# Proteome of cultured primary skin fibroblasts from healthy human donors [1-402 of 4425]

Fibroblasts grown out of skin biopsies from healthy people were cultured in serum-containing medium and harvested whole for label-free data-independent proteomics. They served as controls in a study asking whether patient skin fibroblasts can model neuromuscular disease, using Allgrove (triple-A) syndrome as the example. Allgrove syndrome is caused by loss of ALADIN, a nuclear pore protein encoded by AAAS.

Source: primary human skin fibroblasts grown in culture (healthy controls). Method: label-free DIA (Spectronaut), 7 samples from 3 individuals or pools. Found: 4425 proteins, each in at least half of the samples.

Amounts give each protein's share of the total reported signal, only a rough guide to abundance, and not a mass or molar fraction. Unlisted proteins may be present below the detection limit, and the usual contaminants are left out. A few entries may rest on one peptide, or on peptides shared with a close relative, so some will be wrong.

Vimentin (VIM): 130000 ppm; Histone H4 (H4C1): 44000 ppm; Annexin A5 (ANXA5): 12000 ppm; Prelamin-A/C (LMNA): 12000 ppm; Glyceraldehyde-3-phosphate dehydrogenase (GAPDH): 12000 ppm; Annexin A2 (ANXA2): 11000 ppm; Fibronectin (FN1): 9800 ppm; Pyruvate kinase PKM (PKM): 6300 ppm; Profilin-1 (PFN1): 6100 ppm; Peptidyl-prolyl cis-trans isomerase B (PPIB): 6000 ppm; L-lactate dehydrogenase A chain (LDHA): 5900 ppm; Histone H1.5 (H1-5): 5600 ppm.
Protein disulfide-isomerase A3 (PDIA3): 5600 ppm; Collagen alpha-1(I) chain (COL1A1): 5300 ppm; Peroxiredoxin-1 (PRDX1): 5100 ppm; Calumenin (CALU): 4400 ppm; Tubulin beta chain (TUBB): 4200 ppm; Heat shock protein beta-1 (HSPB1): 4200 ppm; Protein disulfide-isomerase (P4HB): 3900 ppm; Endoplasmin (HSP90B1): 3700 ppm; Elongation factor 2 (EEF2): 3600 ppm; Myosin-9 (MYH9): 3600 ppm; Endoplasmic reticulum chaperone BiP (HSPA5): 3500 ppm; ATP synthase F(1) complex subunit alpha, mitochondrial (ATP5F1A): 3400 ppm.
Serpin H1 (SERPINH1): 3200 ppm; Filamin-A (FLNA): 3000 ppm; GTP-binding nuclear protein Ran (RAN): 2800 ppm; 14-3-3 protein zeta/delta (YWHAZ): 2800 ppm; Alpha-enolase (ENO1): 2800 ppm; Annexin A1 (ANXA1): 2700 ppm; Protein S100-A6 (S100A6): 2700 ppm; Tubulin beta-4B chain (TUBB4B): 2700 ppm; Fructose-bisphosphate aldolase A (ALDOA): 2600 ppm; Filamin-C (FLNC): 2600 ppm; Neuroblast differentiation-associated protein AHNAK (AHNAK): 2600 ppm; Cytoskeleton-associated protein 4 (CKAP4): 2600 ppm.
Small ribosomal subunit protein uS3 (RPS3): 2600 ppm; Galectin-1 (LGALS1): 2500 ppm; Small ribosomal subunit protein uS5 (RPS2): 2500 ppm; NADH-cytochrome b5 reductase 3 (CYB5R3): 2300 ppm; Small ribosomal subunit protein eS25 (RPS25): 2300 ppm; Peptidyl-prolyl cis-trans isomerase FKBP9 (FKBP9): 2300 ppm; Heat shock cognate 71 kDa protein (HSPA8): 2300 ppm; Small ribosomal subunit protein uS15 (RPS13): 2300 ppm; Peptidyl-prolyl cis-trans isomerase A (PPIA): 2300 ppm; Peroxiredoxin-6 (PRDX6): 2200 ppm; Large ribosomal subunit protein eL6 (RPL6): 2200 ppm; Heat shock-related 70 kDa protein 2 (HSPA2): 2100 ppm.
Large ribosomal subunit protein eL13 (RPL13): 2100 ppm; Small ribosomal subunit protein RACK1 (RACK1): 2100 ppm; Heterogeneous nuclear ribonucleoproteins C1/C2 (HNRNPC): 2000 ppm; Synaptic vesicle membrane protein VAT-1 homolog (VAT1): 2000 ppm; Heterogeneous nuclear ribonucleoproteins A2/B1 (HNRNPA2B1): 2000 ppm; Clathrin heavy chain 1 (CLTC): 2000 ppm; Moesin (MSN): 2000 ppm; Large ribosomal subunit protein eL27 (RPL27): 2000 ppm; Large ribosomal subunit protein eL22 (RPL22): 2000 ppm; Desmin (DES): 2000 ppm; Small ribosomal subunit protein uS4 (RPS9): 2000 ppm; Heat shock protein HSP 90-beta (HSP90AB1): 1900 ppm.
Chloride intracellular channel protein 1 (CLIC1): 1900 ppm; ADP-ribosylation factor 4 (ARF4): 1800 ppm; Large ribosomal subunit protein eL15 (RPL15): 1800 ppm; Large ribosomal subunit protein uL15 (RPL27A): 1700 ppm; Collagen alpha-1(XII) chain (COL12A1): 1700 ppm; Collagen alpha-2(I) chain (COL1A2): 1700 ppm; Cathepsin D (CTSD): 1700 ppm; Tropomyosin alpha-4 chain (TPM4): 1700 ppm; ATP synthase F(1) complex subunit beta, mitochondrial (ATP5F1B): 1700 ppm; Nucleolin (NCL): 1600 ppm; Leucine-rich repeat-containing protein 59 (LRRC59): 1600 ppm; Caldesmon (CALD1): 1600 ppm.
Aminopeptidase N (ANPEP): 1600 ppm; Large ribosomal subunit protein uL30 (RPL7): 1600 ppm; Transgelin (TAGLN): 1600 ppm; Dihydropyrimidinase-related protein 2 (DPYSL2): 1600 ppm; Small ribosomal subunit protein uS8 (RPS15A): 1500 ppm; Myosin light polypeptide 6 (MYL6): 1500 ppm; A-kinase anchor protein 17A (AKAP17A): 1500 ppm; Serine/arginine-rich splicing factor 11 (SRSF11): 1500 ppm; CD44 antigen (CD44): 1500 ppm; Neutral alpha-glucosidase AB (GANAB): 1500 ppm; Large ribosomal subunit protein eL18 (RPL18): 1500 ppm; Thioredoxin domain-containing protein 5 (TXNDC5): 1500 ppm.
10 kDa heat shock protein, mitochondrial (HSPE1): 1500 ppm; WD repeat-containing protein 1 (WDR1): 1500 ppm; Caveolin-1 (CAV1): 1500 ppm; Small ribosomal subunit protein eS1 (RPS3A): 1500 ppm; Dolichyl-diphosphooligosaccharide--protein glycosyltransferase subunit 1 (RPN1): 1500 ppm; Small ribosomal subunit protein uS2 (RPSA): 1500 ppm; Tenascin-X (TNXB): 1500 ppm; Protein disulfide-isomerase A6 (PDIA6): 1500 ppm; T-complex protein 1 subunit alpha (TCP1): 1400 ppm; Plectin (PLEC): 1400 ppm; Parathymosin (PTMS): 1400 ppm; Integrin beta-1 (ITGB1): 1400 ppm.
Pumilio homolog 1 (PUM1): 1400 ppm; Transitional endoplasmic reticulum ATPase (VCP): 1400 ppm; Heterogeneous nuclear ribonucleoprotein K (HNRNPK): 1400 ppm; Large ribosomal subunit protein uL4 (RPL4): 1400 ppm; Large ribosomal subunit protein uL29 (RPL35): 1300 ppm; Heat shock protein HSP 90-alpha (HSP90AA1): 1300 ppm; Bridge-like lipid transfer protein family member 3A (BLTP3A): 1300 ppm; Prolyl 4-hydroxylase subunit alpha-2 (P4HA2): 1300 ppm; CD63 antigen (CD63): 1300 ppm; Actin-related protein 2/3 complex subunit 4 (ARPC4): 1300 ppm; Small ribosomal subunit protein uS13 (RPS18): 1300 ppm; Large ribosomal subunit protein eL34 (RPL34): 1300 ppm.
Myeloid-derived growth factor (MYDGF): 1300 ppm; Reticulocalbin-3 (RCN3): 1300 ppm; Small ribosomal subunit protein uS9 (RPS16): 1300 ppm; Fascin (FSCN1): 1300 ppm; Large ribosomal subunit protein uL3 (RPL3): 1200 ppm; Small ribosomal subunit protein eS6 (RPS6): 1200 ppm; Transgelin-2 (TAGLN2): 1200 ppm; Thioredoxin (TXN): 1200 ppm; Calreticulin (CALR): 1200 ppm; Vinculin (VCL): 1200 ppm; Lysosome-associated membrane glycoprotein 1 (LAMP1): 1200 ppm; Non-selective voltage-gated ion channel VDAC2 (VDAC2): 1200 ppm.
Large ribosomal subunit protein uL22 (RPL17): 1200 ppm; Protein S100-A4 (S100A4): 1200 ppm; Small ribosomal subunit protein uS11 (RPS14): 1200 ppm; Myoferlin (MYOF): 1200 ppm; Large ribosomal subunit protein uL5 (RPL11): 1200 ppm; Ubiquitin-like FUBI-ribosomal protein eS30 fusion protein (FAU): 1200 ppm; Serine/arginine-rich splicing factor 3 (SRSF3): 1200 ppm; Small ribosomal subunit protein eS19 (RPS19): 1200 ppm; Eukaryotic initiation factor 4A-I (EIF4A1): 1100 ppm; Elongation factor 1-gamma (EEF1G): 1100 ppm; Calnexin (CANX): 1100 ppm; Dolichyl-diphosphooligosaccharide--protein glycosyltransferase 48 kDa subunit (DDOST): 1100 ppm.
Zyxin (ZYX): 1100 ppm; UDP-glucose 6-dehydrogenase (UGDH): 1100 ppm; Large ribosomal subunit protein eL8 (RPL7A): 1100 ppm; D-3-phosphoglycerate dehydrogenase (PHGDH): 1100 ppm; Ubiquitin carboxyl-terminal hydrolase isozyme L1 (UCHL1): 1100 ppm; EH domain-containing protein 2 (EHD2): 1100 ppm; Reticulocalbin-1 (RCN1): 1100 ppm; Ras-related protein Rab-7a (RAB7A): 1100 ppm; Transaldolase (TALDO1): 1100 ppm; Glucosidase 2 subunit beta (PRKCSH): 1000 ppm; Collagen alpha-2(VI) chain (COL6A2): 1000 ppm; Peptidyl-prolyl cis-trans isomerase FKBP10 (FKBP10): 1000 ppm.
SH3 domain-binding glutamic acid-rich-like protein 3 (SH3BGRL3): 1000 ppm; 5'-nucleotidase (NT5E): 1000 ppm; Cysteine-rich protein 1 (CRIP1): 990 ppm; Talin-1 (TLN1): 990 ppm; Large ribosomal subunit protein uL2 (RPL8): 990 ppm; Heterogeneous nuclear ribonucleoprotein D0 (HNRNPD): 980 ppm; Non-selective voltage-gated ion channel VDAC1 (VDAC1): 980 ppm; Annexin A6 (ANXA6): 970 ppm; Large ribosomal subunit protein uL1 (RPL10A): 970 ppm; Dihydropyrimidinase-related protein 4 (DPYSL4): 960 ppm; Triosephosphate isomerase (TPI1): 940 ppm; Malate dehydrogenase, mitochondrial (MDH2): 940 ppm.
Staphylococcal nuclease domain-containing protein 1 (SND1): 930 ppm; Reticulon-4 (RTN4): 910 ppm; Solute carrier family 25 member 3 (SLC25A3): 910 ppm; Small ribosomal subunit protein eS28 (RPS28): 900 ppm; Nuclear receptor coactivator 5 (NCOA5): 900 ppm; 14-3-3 protein epsilon (YWHAE): 880 ppm; Translocon-associated protein subunit alpha (SSR1): 880 ppm; Collagen alpha-1(VI) chain (COL6A1): 880 ppm; Galectin-3 (LGALS3): 880 ppm; Large ribosomal subunit protein uL11 (RPL12): 870 ppm; 14-3-3 protein beta/alpha (YWHAB): 870 ppm; Small ribosomal subunit protein eS8 (RPS8): 870 ppm.
Caveolae-associated protein 1 (CAVIN1): 860 ppm; Trifunctional enzyme subunit beta, mitochondrial (HADHB): 860 ppm; Endoplasmic reticulum resident protein 29 (ERP29): 850 ppm; Serine hydroxymethyltransferase, mitochondrial (SHMT2): 850 ppm; Armadillo repeat-containing protein 5 (ARMC5): 840 ppm, detected in 6 of 7; 60 kDa heat shock protein, mitochondrial (HSPD1): 840 ppm; Thymosin beta-4 (TMSB4X): 840 ppm; Spectrin alpha chain, non-erythrocytic 1 (SPTAN1): 830 ppm; Membrane-associated progesterone receptor component 2 (PGRMC2): 830 ppm; Glycine--tRNA ligase (GARS1): 830 ppm; Major vault protein (MVP): 830 ppm; Large ribosomal subunit protein eL24 (RPL24): 820 ppm.
ATP-citrate synthase (ACLY): 820 ppm; Phosphoserine aminotransferase (PSAT1): 820 ppm; Small ribosomal subunit protein eS12 (RPS12): 820 ppm; Filamin-B (FLNB): 820 ppm; Prohibitin-2 (PHB2): 810 ppm; Peroxiredoxin-4 (PRDX4): 810 ppm; Vesicular integral-membrane protein VIP36 (LMAN2): 810 ppm; L-lactate dehydrogenase B chain (LDHB): 800 ppm; Glutathione S-transferase omega-1 (GSTO1): 800 ppm; Interleukin enhancer-binding factor 2 (ILF2): 800 ppm; Caveolae-associated protein 3 (CAVIN3): 800 ppm; Septin-9 (SEPTIN9): 800 ppm.
Protein S100-A11 (S100A11): 790 ppm; Actin-related protein 2/3 complex subunit 5 (ARPC5): 790 ppm; T-complex protein 1 subunit theta (CCT8): 790 ppm; Ras GTPase-activating-like protein IQGAP1 (IQGAP1): 790 ppm; Dolichyl-diphosphooligosaccharide--protein glycosyltransferase subunit STT3A (STT3A): 790 ppm; Transketolase (TKT): 790 ppm; Myeloid-associated differentiation marker (MYADM): 780 ppm; Protein transport protein Sec61 subunit beta (SEC61B): 770 ppm; Cathepsin Z (CTSZ): 770 ppm; Prohibitin 1 (PHB1): 760 ppm; Small ribosomal subunit protein eS4, X isoform (RPS4X): 760 ppm; Actin-related protein 2/3 complex subunit 3 (ARPC3): 760 ppm.
Large ribosomal subunit protein eL36 (RPL36): 760 ppm; Malate dehydrogenase, cytoplasmic (MDH1): 750 ppm; Alpha-actinin-4 (ACTN4): 750 ppm; Rab GDP dissociation inhibitor beta (GDI2): 750 ppm; Large ribosomal subunit protein P2 (RPLP2): 740 ppm; Large ribosomal subunit protein eL31 (RPL31): 740 ppm; T-complex protein 1 subunit gamma (CCT3): 740 ppm; Unconventional myosin-Ic (MYO1C): 740 ppm; Serine/arginine-rich splicing factor 1 (SRSF1): 740 ppm; Calpain-2 catalytic subunit (CAPN2): 740 ppm; Small ribosomal subunit protein eS7 (RPS7): 740 ppm; F-actin-capping protein subunit beta (CAPZB): 730 ppm.
Poly(rC)-binding protein 2 (PCBP2): 730 ppm; Proteasome subunit alpha type-6 (PSMA6): 730 ppm; Sterol carrier protein 2 (SCP2): 730 ppm; AP-2 complex subunit mu (AP2M1): 730 ppm; Splicing factor, proline- and glutamine-rich (SFPQ): 720 ppm; Spectrin beta chain, non-erythrocytic 1 (SPTBN1): 720 ppm; Ribosome-binding protein 1 (RRBP1): 720 ppm; Peroxiredoxin-5, mitochondrial (PRDX5): 720 ppm; Small ribosomal subunit protein uS10 (RPS20): 720 ppm; Eukaryotic translation initiation factor 2 subunit 1 (EIF2S1): 710 ppm; Ubiquitin-like modifier-activating enzyme 1 (UBA1): 710 ppm; Src substrate cortactin (CTTN): 710 ppm.
Large ribosomal subunit protein eL19 (RPL19): 700 ppm; Tropomyosin alpha-1 chain (TPM1): 700 ppm; Protein disulfide-isomerase A4 (PDIA4): 700 ppm; Coatomer subunit beta' (COPB2): 690 ppm; Peptidyl-prolyl cis-trans isomerase FKBP1A (FKBP1A): 690 ppm; Tenascin (TNC): 690 ppm; Thioredoxin-dependent peroxide reductase, mitochondrial (PRDX3): 690 ppm; UV excision repair protein RAD23 homolog B (RAD23B): 680 ppm; Stress-70 protein, mitochondrial (HSPA9): 680 ppm; Coronin-1C (CORO1C): 680 ppm; Heterogeneous nuclear ribonucleoprotein U (HNRNPU): 680 ppm; Trifunctional enzyme subunit alpha, mitochondrial (HADHA): 680 ppm.
Proteasome subunit alpha type-4 (PSMA4): 670 ppm; Elongation factor Tu, mitochondrial (TUFM): 660 ppm; Adipocyte plasma membrane-associated protein (APMAP): 660 ppm; Matrix metalloproteinase-14 (MMP14): 660 ppm; Protein transport protein Sec31A (SEC31A): 660 ppm; Perilipin-3 (PLIN3): 650 ppm; Sarcoplasmic/endoplasmic reticulum calcium ATPase 2 (ATP2A2): 650 ppm; Annexin A11 (ANXA11): 650 ppm; T-complex protein 1 subunit delta (CCT4): 640 ppm; Cofilin-1 (CFL1): 640 ppm; Heterogeneous nuclear ribonucleoprotein M (HNRNPM): 640 ppm; Glutaminase kidney isoform, mitochondrial (GLS): 630 ppm.
T-complex protein 1 subunit zeta (CCT6A): 630 ppm; Actin-related protein 2/3 complex subunit 2 (ARPC2): 630 ppm; Signal peptide peptidase (HM13): 630 ppm; F-actin-capping protein subunit alpha-1 (CAPZA1): 630 ppm; Large ribosomal subunit protein uL14 (RPL23): 630 ppm; Protein S100-A10 (S100A10): 630 ppm; Large ribosomal subunit protein eL28 (RPL28): 630 ppm; 14-3-3 protein theta (YWHAQ): 630 ppm; Glucose-6-phosphate 1-dehydrogenase (G6PD): 620 ppm; Large ribosomal subunit protein uL23 (RPL23A): 620 ppm; T-complex protein 1 subunit eta (CCT7): 620 ppm; Far upstream element-binding protein 2 (KHSRP): 610 ppm.
Tubulin beta-2A chain (TUBB2A): 610 ppm; Tropomyosin alpha-3 chain (TPM3): 610 ppm; Alpha-aminoadipic semialdehyde dehydrogenase (ALDH7A1): 610 ppm; Proteasome activator complex subunit 1 (PSME1): 610 ppm; Cytoplasmic dynein 1 heavy chain 1 (DYNC1H1): 600 ppm; Collagen alpha-3(VI) chain (COL6A3): 600 ppm; Multifunctional procollagen lysine hydroxylase and glycosyltransferase LH3 (PLOD3): 590 ppm; Stress-induced-phosphoprotein 1 (STIP1): 590 ppm; Collagen alpha-1(III) chain (COL3A1): 590 ppm; Endoplasmic reticulum resident protein 44 (ERP44): 590 ppm; von Willebrand factor A domain-containing protein 8 (VWA8): 590 ppm; Citrate synthase, mitochondrial (CS): 580 ppm.
Cartilage-associated protein (CRTAP): 580 ppm; Proteolipid protein 2 (PLP2): 580 ppm; Proteasome subunit alpha type-1 (PSMA1): 580 ppm; Thy-1 membrane glycoprotein (THY1): 570 ppm; Small ribosomal subunit protein eS10 (RPS10): 570 ppm; Coatomer subunit gamma-1 (COPG1): 570 ppm; ATP synthase peripheral stalk subunit OSCP, mitochondrial (ATP5PO): 570 ppm; PDZ and LIM domain protein 7 (PDLIM7): 570 ppm; Protein transport protein Sec61 subunit alpha isoform 1 (SEC61A1): 570 ppm; Thrombospondin-1 (THBS1): 560 ppm; Protein S100-A13 (S100A13): 560 ppm; AP-2 complex subunit alpha-2 (AP2A2): 560 ppm.
Sodium/potassium-transporting ATPase subunit alpha-1 (ATP1A1): 550 ppm; Peroxiredoxin-2 (PRDX2): 550 ppm; Phosphoglycerate mutase 1 (PGAM1): 550 ppm; Adenylyl cyclase-associated protein 1 (CAP1): 550 ppm; Septin-7 (SEPTIN7): 550 ppm; Rho GDP-dissociation inhibitor 1 (ARHGDIA): 550 ppm; Hexokinase-1 (HK1): 550 ppm; Sorting nexin-3 (SNX3): 550 ppm; Proteasome subunit beta type-1 (PSMB1): 550 ppm; S-formylglutathione hydrolase (ESD): 550 ppm; X-ray repair cross-complementing protein 6 (XRCC6): 540 ppm; Reticulon-3 (RTN3): 540 ppm.
Coatomer subunit alpha (COPA): 540 ppm; Membrane-associated progesterone receptor component 1 (PGRMC1): 540 ppm; Lamin-B2 (LMNB2): 540 ppm; Keratin, type II cytoskeletal 7 (KRT7): 530 ppm; Heterogeneous nuclear ribonucleoprotein A3 (HNRNPA3): 530 ppm; Large ribosomal subunit protein uL18 (RPL5): 530 ppm; Transmembrane emp24 domain-containing protein 9 (TMED9): 530 ppm; Calpain-1 catalytic subunit (CAPN1): 530 ppm; Probable glutathione peroxidase 8 (GPX8): 530 ppm; Small nuclear ribonucleoprotein Sm D3 (SNRPD3): 530 ppm; 26S proteasome regulatory subunit 4 (PSMC1): 520 ppm; Proliferation-associated protein 2G4 (PA2G4): 520 ppm.
Glutathione S-transferase P (GSTP1): 520 ppm; Large ribosomal subunit protein eL29 (RPL29): 520 ppm; Heat shock 70 kDa protein 4 (HSPA4): 520 ppm; X-ray repair cross-complementing protein 5 (XRCC5): 520 ppm; Stathmin (STMN1): 520 ppm; Annexin A7 (ANXA7): 520 ppm; Proteasome subunit alpha type-3 (PSMA3): 510 ppm; Adenosylhomocysteinase (AHCY): 510 ppm; Electron transfer flavoprotein subunit beta (ETFB): 510 ppm; Phospholipid phosphatase 3 (PLPP3): 510 ppm; Transmembrane protein 43 (TMEM43): 510 ppm; Cytochrome c oxidase subunit 4 isoform 1, mitochondrial (COX4I1): 510 ppm.
Serine/arginine-rich splicing factor 7 (SRSF7): 500 ppm; Large ribosomal subunit protein uL10 (RPLP0): 500 ppm; Phosphatidylethanolamine-binding protein 1 (PEBP1): 500 ppm; Prolyl 3-hydroxylase 1 (P3H1): 500 ppm; Programmed cell death 6-interacting protein (PDCD6IP): 500 ppm; Guanylate-binding protein 1 (GBP1): 500 ppm; Rho GTPase-activating protein 1 (ARHGAP1): 490 ppm; Destrin (DSTN): 490 ppm; Neutral amino acid transporter B(0) (SLC1A5): 490 ppm; Tyrosine-protein kinase Fer (FER): 490 ppm; Prolyl 4-hydroxylase subunit alpha-1 (P4HA1): 490 ppm; Dihydrolipoyllysine-residue succinyltransferase component of 2-oxoglutarate dehydrogenase complex, mitochondrial (DLST): 480 ppm.
ADP/ATP translocase 2 (SLC25A5): 480 ppm; Extended synaptotagmin-1 (ESYT1): 480 ppm; Basigin (BSG): 480 ppm; Condensin complex subunit 2 (NCAPH): 480 ppm; Elongation factor 1-delta (EEF1D): 480 ppm; Prolow-density lipoprotein receptor-related protein 1 (LRP1): 480 ppm; Gelsolin (GSN): 480 ppm; Aspartate--tRNA ligase, cytoplasmic (DARS1): 480 ppm; Vigilin (HDLBP): 470 ppm; Importin subunit beta-1 (KPNB1): 470 ppm; Asparagine--tRNA ligase, cytoplasmic (NARS1): 470 ppm; Large ribosomal subunit protein eL33 (RPL35A): 470 ppm.
Abnormal spindle-like microcephaly-associated protein (ASPM): 470 ppm; Lysosome membrane protein 2 (SCARB2): 470 ppm; Heterogeneous nuclear ribonucleoprotein L (HNRNPL): 470 ppm; Dihydropyrimidinase-related protein 3 (DPYSL3): 470 ppm; Proteasome subunit beta type-6 (PSMB6): 470 ppm; LIM and SH3 domain protein 1 (LASP1): 470 ppm; DNA-dependent protein kinase catalytic subunit (PRKDC): 460 ppm; Eukaryotic translation initiation factor 2 subunit 2 (EIF2S2): 460 ppm; Brain acid soluble protein 1 (BASP1): 460 ppm; Alpha-actinin-1 (ACTN1): 460 ppm; Dolichyl-diphosphooligosaccharide--protein glycosyltransferase subunit 2 (RPN2): 460 ppm; Cytochrome c oxidase subunit 2 (MT-CO2): 460 ppm.
Actin-related protein 2/3 complex subunit 1B (ARPC1B): 460 ppm; Procollagen-lysine,2-oxoglutarate 5-dioxygenase 1 (PLOD1): 460 ppm; Elongation factor 1-beta (EEF1B2): 450 ppm; Signal recognition particle 9 kDa protein (SRP9): 450 ppm; Nucleophosmin (NPM1): 450 ppm; 14-3-3 protein eta (YWHAH): 450 ppm; Large ribosomal subunit protein eL21 (RPL21): 450 ppm; NAD(P)H dehydrogenase [quinone] 1 (NQO1): 450 ppm; Large ribosomal subunit protein eL14 (RPL14): 450 ppm; Microtubule-associated protein 4 (MAP4): 450 ppm; Polypyrimidine tract-binding protein 1 (PTBP1): 450 ppm; 6-phosphogluconate dehydrogenase, decarboxylating (PGD): 450 ppm.
Calponin-2 (CNN2): 450 ppm; Endosialin (CD248): 440 ppm; Translocon-associated protein subunit delta (SSR4): 440 ppm; Profilin-2 (PFN2): 440 ppm; CD59 glycoprotein (CD59): 440 ppm; Small ribosomal subunit protein uS12 (RPS23): 440 ppm; N-alpha-acetyltransferase 10 (NAA10): 440 ppm; Aspartate aminotransferase, mitochondrial (GOT2): 440 ppm; Fatty acid synthase (FASN): 440 ppm; Sorting nexin-9 (SNX9): 440 ppm; Very long-chain specific acyl-CoA dehydrogenase, mitochondrial (ACADVL): 440 ppm; Septin-11 (SEPTIN11): 440 ppm.
Microsomal glutathione S-transferase 1 (MGST1): 440 ppm; Clathrin light chain A (CLTA): 440 ppm; ATP-dependent RNA helicase A (DHX9): 440 ppm; Protein transport protein Sec61 subunit gamma (SEC61G): 430 ppm; Myristoylated alanine-rich C-kinase substrate (MARCKS): 430 ppm; Mitochondrial 10-formyltetrahydrofolate dehydrogenase (ALDH1L2): 420 ppm; Talin-2 (TLN2): 420 ppm; T-complex protein 1 subunit beta (CCT2): 420 ppm; AP-2 complex subunit sigma (AP2S1): 420 ppm; Phospholipid transfer protein C2CD2L (C2CD2L): 420 ppm, detected in 5 of 7; Chloride intracellular channel protein 4 (CLIC4): 420 ppm; Coatomer subunit delta (ARCN1): 420 ppm.
Proteasome subunit beta type-5 (PSMB5): 420 ppm; Endoplasmic reticulum-Golgi intermediate compartment protein 1 (ERGIC1): 420 ppm; U1 small nuclear ribonucleoprotein A (SNRPA): 420 ppm; Isocitrate dehydrogenase [NADP] cytoplasmic (IDH1): 420 ppm; Ubiquitin-conjugating enzyme E2 variant 1 (UBE2V1): 420 ppm; Signal peptidase complex catalytic subunit SEC11A (SEC11A): 420 ppm.

Vimentin, the intermediate filament typical of mesenchymal cells, leads the list. Collagen I, fibronectin and the collagen-folding machinery of the endoplasmic reticulum (SERPINH1, P4HB, PPIB, HSP90B1, BiP) rank high, as expected for matrix-secreting fibroblasts. The seven replicates are repeat samples from only three individuals.